## Dynein light chain (RHTO_04574), Rhodotorula toruloides

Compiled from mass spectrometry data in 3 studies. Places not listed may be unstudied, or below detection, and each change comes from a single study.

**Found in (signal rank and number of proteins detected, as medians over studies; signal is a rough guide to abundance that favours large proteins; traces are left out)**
cultured cells  no. 810 of 2800 (3 studies, 740 to 1400)

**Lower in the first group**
Rhodotorula toruloides cells grown on xylose in batch bioreactors; 120 h stationary phase vs 48 h exponential phase: 1.8-fold (n=3)
Rhodotorula toruloides cells grown on xylose in batch bioreactors; 168 h late stationary phase vs 48 h exponential phase: 1.9-fold (n=3)